**Canis lupus CDK5RAP3 CDK5 regulatory subunit associated protein 3**

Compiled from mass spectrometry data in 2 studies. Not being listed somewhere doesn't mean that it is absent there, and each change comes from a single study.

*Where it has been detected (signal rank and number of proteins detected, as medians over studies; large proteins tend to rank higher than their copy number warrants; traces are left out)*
- endothelial colony-forming cells; rank 3700 of 7200 (1 study)

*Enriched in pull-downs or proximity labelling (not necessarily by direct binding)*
- claudin 18.1 pull-down vs GFP alone — anti-GFP pull-downs from MDCK-C7 cells expressing tagged human claudins or GFP — 2.1-fold (n=4)
- claudin 18.2 pull-down vs GFP alone — anti-GFP pull-downs from MDCK-C7 cells expressing tagged human claudins or GFP — 2.3-fold (n=4)
- claudin 9 pull-down vs GFP alone — anti-GFP pull-downs from MDCK-C7 cells expressing tagged human claudins or GFP — 2.1-fold (n=4)